# Gallus gallus ERBB2, Receptor protein-tyrosine kinase

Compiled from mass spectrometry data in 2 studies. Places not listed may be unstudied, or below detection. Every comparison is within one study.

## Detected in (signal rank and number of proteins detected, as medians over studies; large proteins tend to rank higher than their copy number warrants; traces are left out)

* midbrain | rank 4000 of 5800 (1 study)

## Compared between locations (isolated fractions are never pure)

* Gallus gallus embryo cells; migrasomes (collagen) vs cell body: 2.2-fold higher (n=3)
* Gallus gallus embryo cells; migrasomes (trypsin) vs cell body: 2.1-fold higher (n=2)